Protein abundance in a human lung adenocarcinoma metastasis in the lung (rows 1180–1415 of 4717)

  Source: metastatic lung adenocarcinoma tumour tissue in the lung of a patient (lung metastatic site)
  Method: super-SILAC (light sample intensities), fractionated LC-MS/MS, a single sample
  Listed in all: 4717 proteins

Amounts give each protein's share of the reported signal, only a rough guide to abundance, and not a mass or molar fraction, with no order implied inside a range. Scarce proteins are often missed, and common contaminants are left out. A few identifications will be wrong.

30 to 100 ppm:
  ABHD14B
  ACIN1
  ACOT1/ACOT2
  ACOT9
  ACTL6A
  AHSG
  AIMP2
  AIP
  AK1
  AKAP9
  AKR7A2
  ALDH4A1
  AP1M1
  APPL1
  ARFIP2
  ARL8B
  ATAD3A
  ATP1B1
  ATP5ME
  ATP6V1C1
  ATP6V1E1
  ATXN10
  BAG6
  BAIAP2L1
  BDH2
  BZW2
  C1QBP
  CAD
  CARS1
  CCDC47
  CCDC6
  CD46
  CDK1
  CDK12
  CIAPIN1
  CISD2
  CKAP5
  CLEC3B
  CLPB
  CMBL
  CNP
  COL6A2
  COPS2
  COPS4
  CPSF6
  CRKL
  CSNK2A3/CSNK2A1
  CUL2
  CYBRD1
  DCPS
  DCTPP1
  DCXR
  DDAH1
  DDX19A/DDX19B
  DHRS1
  DHRS2
  DNAJC3
  DPT
  DTYMK
  DUT
  DYNC1LI1
  DYNLT1
  EGFR
  EHD2
  EIF1/EIF1B
  EIF3H
  EIF3J
  EIF3M
  EVPL
  FAM98B
  FGA
  FHL1
  FHOD1
  FTH1
  GALM
  GET3
  GLB1
  GLG1
  GMFB
  GNAI3
  GNG12
  GNPDA1
  GPD1L
  GRB2
  GRN
  GSDMD
  H1-10
  H6PD
  HACD3
  HCFC1
  HDAC1
  HEBP2
  HEXA
  HGS
  HINT2
  HLA-DRB1
  HNRNPDL
  HPCAL1
  ICAM1
  IMPA1
  IPO7
  ITGAV
  ITGB6
  KNG1
  KPNA3
  KPNA6/KPNA5
  LAMA5
  LIN7C
  LPCAT1
  LRP1
  MAGOHB
  MAP2K1
  MCM7
  MCTS1
  METAP1
  MLEC
  MSH2
  MX1
  MYG1
  MYO1B
  NDUFAF2
  NDUFB10
  NLN
  NOP2
  NPLOC4
  NUP155
  NUP98
  OAS3
  ORM1
  PCDH7
  PDAP1
  PDCD5
  PEPD
  PFDN1
  PFDN5
  PKP3
  PLEKHA2
  PLXNB2
  PMPCA
  POLR2B
  PPIF
  PPP1R1B
  PPP3CA
  PRKAR1A
  PRKRA
  PRPF40A
  PRPF6
  PRPS2
  PSME3
  PTPN11
  PXDN
  RAB18
  RAB3D
  RAD50
  RBM25
  RECQL
  RNF213
  RNF40
  RPA2
  RPA3
  RPL37A
  RPRD1B
  SACM1L
  SAE1
  SART1
  SBDS
  SCARB2
  SDC1
  SEC13
  SEC23IP
  SEC61A1/SEC61A2
  SEC62
  SEC63
  SELENOH
  SEPTIN8
  SERPINC1
  SF1
  SF3A2
  SGTA
  SH3GL1
  SH3GLB1
  SHMT1
  SLC25A11
  SMC1A
  SMS
  SNX3
  SPCS3
  SPTBN2
  SQSTM1
  SRP9
  SSR4
  STX12
  SUCLA2
  SWAP70
  TBCB
  TBL1X
  TCEA1
  TCOF1
  THUMPD1
  THY1
  TJP1
  TJP2
  TMEM33
  TMX2
  TNS3
  TOM1
  TOMM22
  TP53BP1
  TP53I3
  TTR
  TUBB6
  TXLNA
  TXNDC17
  UBA2
  UBE2R2
  UFL1
  UQCRH
  USP9X
  UTRN
  VAMP3/VAMP2
  VAMP8
  VTA1
  VTN
  VWF
  XP_005249031
  XP_005250558
  XP_005260586
  XP_005263229
  XP_005267517
  XP_005268735
  XP_006710309
  XP_006714704
  XP_006718640
  XP_006723964
  XP_006724887
  ZNF207